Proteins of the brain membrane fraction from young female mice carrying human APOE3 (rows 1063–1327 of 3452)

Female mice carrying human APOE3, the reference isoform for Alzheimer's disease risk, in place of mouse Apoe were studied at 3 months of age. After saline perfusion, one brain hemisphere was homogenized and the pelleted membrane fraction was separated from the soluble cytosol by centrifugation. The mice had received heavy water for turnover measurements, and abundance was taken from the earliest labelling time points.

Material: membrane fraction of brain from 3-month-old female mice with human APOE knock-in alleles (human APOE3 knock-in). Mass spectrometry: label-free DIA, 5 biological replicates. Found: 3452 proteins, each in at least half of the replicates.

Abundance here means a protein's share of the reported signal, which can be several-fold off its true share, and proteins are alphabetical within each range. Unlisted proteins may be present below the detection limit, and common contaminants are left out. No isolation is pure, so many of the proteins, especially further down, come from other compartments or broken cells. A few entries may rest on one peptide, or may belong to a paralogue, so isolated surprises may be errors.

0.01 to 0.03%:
- Abcb1a [P21447]  usual location: cell membrane and apical cell membrane
- Abcb8 [Q9CXJ4]  usual location: mitochondrion
- Abhd12 [Q99LR1]  usual location: endoplasmic reticulum and mitochondrion
- Abhd16a [Q9Z1Q2]  usual location: membrane
- Ablim1 [Q8K4G5]  usual location: cytoplasm and cytoskeleton
- Acadl [P51174]  usual location: mitochondrion
- Acot9 [Q9R0X4]  usual location: mitochondrion
- Actn2 [Q9JI91]  usual location: cytoplasm and myofibril
- Adgrl1 [Q80TR1]  usual location: cell membrane and cell projection
- Agpat1 [O35083]  usual location: endoplasmic reticulum
- Ahsa1 [Q8BK64]  usual location: cytoplasm and cytosol
- Aldh3a2 [P47740]  usual location: membrane and microsome membrane
- Alyref [O08583]  usual location: nucleus and cytoplasm
- Ankrd63 [A2ARS0]
- Anp32a [O35381]  usual location: nucleus and cytoplasm
- Apmap [Q9D7N9]  usual location: membrane
- Araf [P04627]
- Arfgef2 [A2A5R2]  usual location: cytoplasm and membrane
- Arhgap1 [Q5FWK3]  usual location: cytoplasm
- Arhgef7 [Q9ES28]  usual location: cell junction and focal adhesion
- Armc10 [Q9D0L7]  usual location: endoplasmic reticulum and mitochondrion
- Arrb1 [Q8BWG8]  usual location: cytoplasm and nucleus
- Asah1 [Q9WV54]  usual location: lysosome and secreted
- Atad1 [Q9D5T0]  usual location: mitochondrion and peroxisome
- Brsk1 [Q5RJI5]  usual location: cytoplasm and nucleus
- Btbd17 [Q9DB72]  usual location: secreted
- Ca14 [Q9WVT6]  usual location: membrane
- Ca8 [P28651]
- Cab39 [Q06138]  usual location: cytoplasm
- Cacng2 [O88602]  usual location: membrane and synapse
- Cbr1 [P48758]  usual location: cytoplasm
- Cct7 [P80313]  usual location: cytoplasm
- Cdc42ep4 [Q9JM96]  usual location: endomembrane system and cytoplasm
- Clasp1 [Q80TV8]  usual location: cytoplasm and cytoskeleton
- Clu [Q06890]  usual location: secreted and nucleus
- Col1a1 [P11087]  usual location: secreted and extracellular space
- Coro1b [Q9WUM3]  usual location: cytoplasm and cytoskeleton
- Cox6a1 [P43024]  usual location: mitochondrion
- Cox7c [P17665]  usual location: mitochondrion
- Cpne5 [Q8JZW4]  usual location: perikaryon and cell projection
- Crym [O54983]  usual location: cytoplasm
- Csnk2a1 [Q60737]  usual location: nucleus
- Ctnna1 [P26231]  usual location: cytoplasm and cytoskeleton
- Cul5 [Q9D5V5]  usual location: nucleus
- Cyb5a [P56395]  usual location: endoplasmic reticulum and microsome membrane
- Cyfip1 [Q7TMB8]  usual location: cytoplasm and perinuclear region
- Ddt [O35215]  usual location: cytoplasm
- Ddx1 [Q91VR5]  usual location: nucleus and cytoplasm
- Dlg3 [P70175]
- Dnaja1 [P63037]  usual location: membrane and cytoplasm
- Dnaja3 [Q99M87]  usual location: mitochondrion and cytoplasm
- Dnajc11 [Q5U458]  usual location: mitochondrion
- Dtna [Q9D2N4]  usual location: cytoplasm and synapse
- Dync1li2 [Q6PDL0]  usual location: cytoplasm and cytoskeleton
- Eif4b [Q8BGD9]
- Elavl3 [Q60900]
- Ermn [Q5EBJ4]  usual location: cytoplasm and cytoskeleton
- Fabp3 [P11404]  usual location: cytoplasm
- Fam177a1 [Q8BR63]
- Farp1 [F8VPU2]  usual location: cell membrane and synapse
- Fbl [P35550]  usual location: nucleus and nucleolus
- Gabbr2 [Q80T41]  usual location: cell membrane and postsynaptic cell membrane
- Gad1 [P48318]
- Gas7 [Q60780]  usual location: cytoplasm
- Ggt7 [Q99JP7]  usual location: membrane
- Glrx5 [Q80Y14]  usual location: mitochondrion
- Gnat2 [P50149]  usual location: cell projection and cilium
- Gpd1l [Q3ULJ0]  usual location: cytoplasm
- Gpx4 [O70325]  usual location: mitochondrion and cytoplasm
- Gria3 [Q9Z2W9]  usual location: cell membrane and postsynaptic cell membrane
- Grm2 [Q14BI2]  usual location: cell membrane and synapse
- H1-1 [P43275]  usual location: nucleus and chromosome
- Hacd3 [Q8K2C9]  usual location: endoplasmic reticulum
- Hadh [Q61425]  usual location: mitochondrion and nucleus
- Hibch [Q8QZS1]  usual location: mitochondrion
- Hint2 [Q9D0S9]  usual location: mitochondrion
- Hsd17b11 [Q9EQ06]  usual location: endoplasmic reticulum and lipid droplet
- Hsdl1 [Q8BTX9]  usual location: mitochondrion
- Idh2 [P54071]  usual location: mitochondrion
- Ilf2 [Q9CXY6]  usual location: nucleus and nucleolus
- Inpp5a [Q7TNC9]  usual location: cell membrane and cell projection
- Itpka [Q8R071]  usual location: cytoplasm and cytoskeleton
- Kctd16 [Q5DTY9]  usual location: presynaptic cell membrane and postsynaptic cell membrane
- Kif5c [P28738]  usual location: cytoplasm and cytoskeleton
- Kpnb1 [P70168]  usual location: cytoplasm and nucleus
- Lamtor1 [Q9CQ22]  usual location: lysosome and late endosome membrane
- Lap3 [Q9CPY7]  usual location: cytoplasm
- Lrp1 [Q91ZX7]  usual location: cell membrane and membrane
- Lrpprc [Q6PB66]  usual location: mitochondrion and nucleus
- Lyrm4 [Q8K215]  usual location: mitochondrion and nucleus
- Mapk3 [Q63844]  usual location: cytoplasm and nucleus
- Mark2 [Q05512]  usual location: cell membrane and lateral cell membrane
- Mfn2 [Q80U63]  usual location: mitochondrion
- Micos13 [Q8R404]  usual location: mitochondrion
- Mink1 [Q9JM52]  usual location: cytoplasm and postsynaptic density
- Mlec [Q6ZQI3]  usual location: endoplasmic reticulum
- mt-Nd2 [P03893]  usual location: mitochondrion
- Mthfd1l [Q3V3R1]  usual location: mitochondrion
- Nap1l1 [P28656]  usual location: nucleus and cytoplasm
- Ndufaf3 [Q9JKL4]  usual location: nucleus and mitochondrion
- Ndufb1 [P0DN34]  usual location: mitochondrion
- Npepps [Q11011]  usual location: cytoplasm and cytosol
- Nrn1 [Q8CFV4]  usual location: cell membrane and synapse
- Nt5dc3 [Q3UHB1]
- Oat [P29758]  usual location: mitochondrion
- Ociad2 [Q9D8W7]  usual location: endosome and mitochondrion
- Ogt [Q8CGY8]  usual location: cytoplasm and nucleus
- Ola1 [Q9CZ30]  usual location: cytoplasm and nucleus
- Padi2 [Q08642]  usual location: cytoplasm
- Pafah1b1 [P63005]  usual location: cytoplasm and cytoskeleton
- Pcca [Q91ZA3]  usual location: mitochondrion
- Pccb [Q99MN9]  usual location: mitochondrion
- Pcyox1l [Q8C7K6]  usual location: secreted
- Pdk1 [Q8BFP9]  usual location: mitochondrion
- Pdxp [P60487]  usual location: cytoplasm and cytosol
- Pitpna [P53810]  usual location: cytoplasm and nucleus
- Pitpnm1 [O35954]  usual location: cytoplasm and Golgi
- Plppr4 [Q7TME0]  usual location: postsynaptic density membrane
- Plxna1 [P70206]  usual location: cell membrane
- Plxna4 [Q80UG2]  usual location: cell membrane
- Ppid [Q9CR16]  usual location: cytoplasm and nucleus
- Ppp1r7 [Q3UM45]  usual location: nucleus
- Ppp2r5e [Q61151]  usual location: cytoplasm
- Ppp3r2 [Q63811]  usual location: mitochondrion
- Pramel1 [Q99MW3]  usual location: cytoplasm and cytoplasmic vesicle
- Prkce [P16054]  usual location: cytoplasm and cytoskeleton
- Prkcsh [O08795]  usual location: endoplasmic reticulum
- Prrt3 [Q6PE13]  usual location: membrane
- Psma1 [Q9R1P4]  usual location: cytoplasm and nucleus
- Psmb2 [Q9R1P3]  usual location: cytoplasm and nucleus
- Psmd14 [O35593]
- Rab17 [P35292]  usual location: recycling endosome membrane and melanosome
- Rap1gds1 [E9Q912]  usual location: cytoplasm and cytosol
- Relch [Q148V7]  usual location: recycling endosome and Golgi
- Rgs7bp [Q8BQP9]  usual location: nucleus and cytoplasm
- Rpl18a [P62717]  usual location: cytoplasm
- Rps17 [P63276]  usual location: cytoplasm and nucleus
- Rps19 [Q9CZX8]  usual location: cytoplasm and nucleus
- Rps24 [P62849]  usual location: cytoplasm and nucleus
- Rtcb [Q99LF4]  usual location: nucleus and cytoplasm
- S1pr1 [O08530]  usual location: cell membrane and endosome
- Safb [D3YXK2]  usual location: nucleus
- Sars1 [P26638]  usual location: cytoplasm and nucleus
- Scamp3 [O35609]  usual location: membrane
- Scn1b [P97952]  usual location: cell membrane and perikaryon
- Scn2b [Q56A07]  usual location: cell membrane and cell projection
- Shank2 [Q80Z38]  usual location: apical cell membrane and cytoplasm
- Shisa7 [Q8C3Q5]  usual location: postsynaptic density membrane
- Sipa1l1 [Q8C0T5]  usual location: cytoplasm and cytoskeleton
- Slc17a6 [Q8BLE7]  usual location: cytoplasmic vesicle and secretory vesicle
- Slc25a27 [Q9D6D0]  usual location: mitochondrion and cell projection
- Slc25a46 [Q9CQS4]  usual location: mitochondrion
- Slc25a51 [Q5HZI9]  usual location: mitochondrion
- Slc27a4 [Q91VE0]  usual location: endoplasmic reticulum
- Slc32a1 [O35633]  usual location: cytoplasmic vesicle membrane and presynapse
- Slc7a5 [Q9Z127]  usual location: apical cell membrane and cell membrane
- Snrnp70 [Q62376]  usual location: nucleus and nucleoplasm
- Snrpd1 [P62315]  usual location: cytoplasm and cytosol
- Snu13 [Q9D0T1]  usual location: nucleus and nucleolus
- Snx1 [Q9WV80]  usual location: endosome membrane and Golgi
- Sorbs1 [Q62417]  usual location: cell junction and adherens junction
- Sorbs2 [Q3UTJ2]  usual location: cytoplasm and perinuclear region
- Sptb [P15508]  usual location: cytoplasm and cytoskeleton
- Stxbp5l [Q5DQR4]  usual location: cytoplasm and cell membrane
- Synrg [Q5SV85]  usual location: cytoplasm and cytosol
- Tlr13 [Q6R5N8]  usual location: endosome membrane
- Tomm6 [Q9CQN3]  usual location: mitochondrion
- Top1 [Q04750]  usual location: nucleus and nucleolus
- Tprg1l [Q9DBS2]  usual location: cytoplasmic vesicle and secretory vesicle
- Tra2b [P62996]  usual location: nucleus
- Trappc3 [O55013]  usual location: Golgi and endoplasmic reticulum
- Trim2 [Q9ESN6]  usual location: cytoplasm
- Trim3 [Q9R1R2]  usual location: cytoplasm and early endosome
- Tspan2 [Q922J6]  usual location: membrane
- Tst [P52196]  usual location: mitochondrion
- Ttc7b [E9Q6P5]  usual location: cytoplasm and cytosol
- Tubb1 [A2AQ07]  usual location: cytoplasm and cytoskeleton
- U2af2 [P26369]  usual location: nucleus
- Uqcrh [P99028]  usual location: mitochondrion
- Vps26a [P40336]  usual location: cytoplasm and endosome membrane
- Wasf3 [Q8VHI6]  usual location: cytoplasm and cytoskeleton
- Wdr37 [Q8CBE3]  usual location: cytoplasm and nucleus

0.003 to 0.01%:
- Abcb7 [Q61102]  usual location: mitochondrion
- Acadm [P45952]  usual location: mitochondrion
- Agrn [A2ASQ1]  usual location: synapse and cell membrane
- Ak3 [Q9WTP7]  usual location: mitochondrion
- Alg2 [Q9DBE8]  usual location: endoplasmic reticulum
- Anxa2 [P07356]  usual location: secreted and extracellular space
- Arfgef3 [Q3UGY8]  usual location: cytoplasmic vesicle and secretory vesicle
- Arhgef2 [Q60875]  usual location: cytoplasm and cytoskeleton
- Asap1 [Q9QWY8]  usual location: cytoplasm and membrane
- Atp2a3 [Q64518]  usual location: endoplasmic reticulum and sarcoplasmic reticulum membrane
- Bcl2l13 [P59017]  usual location: mitochondrion
- C2cd2l [Q80X80]  usual location: endoplasmic reticulum and cell membrane
- Cacna1a [P97445]  usual location: cell membrane
- Cacna2d3 [Q9Z1L5]  usual location: membrane
- Cacng3 [Q9JJV5]  usual location: membrane
- Cend1 [Q9JKC6]  usual location: membrane
- Chmp4b [Q9D8B3]  usual location: cytoplasm and cytosol
- Cops5 [O35864]  usual location: cytoplasm and cytosol
- Cyb5r1 [Q9DB73]  usual location: membrane
- Ddb1 [Q3U1J4]  usual location: cytoplasm and nucleus
- Ddx6 [P54823]  usual location: cytoplasm and p-body
- Dlgap1 [Q9D415]  usual location: cell membrane and postsynaptic density
- Dlgap4 [B1AZP2]  usual location: membrane
- Dnpep [Q9Z2W0]  usual location: cytoplasm
- Elavl4 [Q61701]  usual location: cytoplasm and perikaryon
- Epn1 [Q80VP1]  usual location: cytoplasm and cell membrane
- Faf2 [Q3TDN2]  usual location: cytoplasm and lipid droplet
- Gabbr1 [Q9WV18]  usual location: cell membrane and postsynaptic cell membrane
- Gsk3a [Q2NL51]
- Hapln2 [Q9ESM3]  usual location: secreted and extracellular space
- Hmga1 [P17095]  usual location: nucleus and chromosome
- Inpp1 [P49442]
- Kcnc1 [P15388]  usual location: cell membrane and cell projection
- Kcnma1 [Q08460]  usual location: cell membrane
- Lamc1 [P02468]  usual location: secreted and extracellular space
- Lnpk [Q7TQ95]  usual location: endoplasmic reticulum
- Macf1 [Q9QXZ0]  usual location: cytoplasm and cytoskeleton
- Mark1 [Q8VHJ5]  usual location: cell membrane and cytoplasm
- Mlf2 [Q99KX1]  usual location: cytoplasm and nucleus
- Myadm [O35682]  usual location: membrane
- Myh8 [P13542]  usual location: cytoplasm and myofibril
- Nedd4l [Q8CFI0]  usual location: cytoplasm and Golgi
- Ngef [Q8CHT1]  usual location: cytoplasm and membrane
- Oxr1 [Q4KMM3]  usual location: mitochondrion and nucleus
- Pakap [O54931]  usual location: apical cell membrane
- Pcyox1 [Q9CQF9]  usual location: lysosome
- Pkp4 [Q68FH0]  usual location: cell junction and desmosome
- Ppm1h [Q3UYC0]  usual location: nucleus and cytoplasm
- Ppp2r5c [Q60996]  usual location: nucleus and chromosome
- Prkar1a [Q9DBC7]  usual location: cell membrane
- Purb [O35295]  usual location: nucleus
- Pygm [Q9WUB3]
- Q8C3W1 Uncharacterized protein C1orf198 homolog  usual location: cytoplasm
- Rab12 [P35283]  usual location: recycling endosome membrane and lysosome
- Rab21 [P35282]  usual location: endoplasmic reticulum and Golgi
- Rab23 [P35288]  usual location: cell membrane and cytoplasm
- Rab35 [Q6PHN9]  usual location: cell membrane and membrane
- Robo2 [Q7TPD3]  usual location: membrane
- Rpl21 [O09167]  usual location: cytoplasm and cytosol
- Rpl30 [P62889]  usual location: cytoplasm
- Rps12 [P63323]  usual location: nucleus and nucleolus
- Rps26 [P62855]  usual location: cytoplasm and cytosol
- Sf3b3 [Q921M3]  usual location: nucleus
- Sh3bgrl2 [Q8BG73]  usual location: nucleus
- Sh3glb1 [Q9JK48]  usual location: cytoplasm and Golgi
- Slc12a6 [Q924N4]  usual location: cell membrane and basolateral cell membrane
- Slc25a25 [A2ASZ8]  usual location: mitochondrion
- Slc7a14 [Q8BXR1]  usual location: lysosome
- Snx12 [O70493]  usual location: membrane
- Ssr1 [Q9CY50]  usual location: endoplasmic reticulum
- Stxbp3 [Q60770]  usual location: cytoplasm and cytosol
- Stxbp6 [Q8R3T5]  usual location: cytoplasm and membrane
- Tfrc [Q62351]  usual location: cell membrane and melanosome
- Timm13 [P62075]  usual location: mitochondrion
- Tmem14c [Q9CQN6]  usual location: mitochondrion
- Tmem35a [Q9D328]  usual location: peroxisome and cytoplasmic vesicle
- Trim28 [Q62318]  usual location: nucleus
- Twf1 [Q91YR1]  usual location: cytoplasm and cytoskeleton
- Vps4a [Q8VEJ9]  usual location: late endosome membrane and midbody
- Wars1 [P32921]  usual location: cytoplasm
- Wfs1 [P56695]  usual location: endoplasmic reticulum and cytoplasmic vesicle
- Yes1 [Q04736]  usual location: cell membrane and cytoplasm
- Ykt6 [Q9CQW1]  usual location: cytoplasm and cytosol